Serpin domain-containing protein (SERPINA4), Felis catus

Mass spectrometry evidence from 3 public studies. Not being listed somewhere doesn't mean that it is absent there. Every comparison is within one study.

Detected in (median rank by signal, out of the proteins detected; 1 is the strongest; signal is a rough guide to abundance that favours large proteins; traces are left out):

* renal medulla | rank 45 of 2400 (1 study)
* blood serum | rank 130 of 860 (2 studies, 17 to 240)
* renal cortex | rank 230 of 2600 (1 study)